# Danio rerio urah – 5-hydroxyisourate hydrolase [Q06S87]

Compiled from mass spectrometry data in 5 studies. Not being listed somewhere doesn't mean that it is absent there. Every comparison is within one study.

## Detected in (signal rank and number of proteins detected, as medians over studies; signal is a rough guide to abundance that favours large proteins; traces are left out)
• gastrointestinal tract	#810 of 1700 (1 study)
• larva	#1800 of 6000 (1 study)
• embryo	#2800 of 7700 (1 study)
• liver	#2800 of 5200 (1 study)
• larval trunk	#3600 of 5700 (1 study)